# TBCB, Tubulin folding cofactor B in Equus caballus [A0A9L0S381]

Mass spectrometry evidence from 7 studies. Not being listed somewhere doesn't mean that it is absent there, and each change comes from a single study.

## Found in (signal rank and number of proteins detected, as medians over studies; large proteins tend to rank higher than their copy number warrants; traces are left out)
- superficial digital flexor tendon	no. 780 of 4600 (1 study)
- common digital extensor tendon	no. 750 of 3800 (1 study)
- deep digital flexor tendon	no. 880 of 3900 (1 study)
- myofibroblasts	no. 840 of 3200 (1 study)
- right atrium	no. 1200 of 3900 (2 studies, 1000 to 1400)
- left atrium	no. 1200 of 3100 (3 studies, 1200 to 1400)
- left ventricle	no. 1400 of 3600 (2 studies, 1000 to 1700)
- right ventricle	no. 1600 of 4600 (1 study)
- articular cartilage	no. 1400 of 3000 (1 study)
- endometrium	no. 1300 of 2000 (1 study)